**tkt1 Transketolase, N-terminal (Sedoheptulose-7-phosphate:D-glyceraldehyde-3-phosphate glycolaldehydetransferase), Clostridioides difficile**

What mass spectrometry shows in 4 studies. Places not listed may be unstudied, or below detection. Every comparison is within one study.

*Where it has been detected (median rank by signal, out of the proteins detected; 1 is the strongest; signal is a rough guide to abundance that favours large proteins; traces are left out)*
cultured cells (Clostridioides difficile with Agathobacter rectalis)  #120 of 1700 (1 study)
cultured cells  #190 of 1600 (3 studies, 64 to 230)

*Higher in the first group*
co-culture with Agathobacter rectalis vs mono-culture — Clostridioides difficile 630 grown anaerobically in mGAM medium — 1.9x (n=4)

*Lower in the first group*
spores vs vegetative cells — spores of Clostridioides difficile 630 vs vegetative cells of Clostridioides difficile 630 grown in culture — 3x (n=3)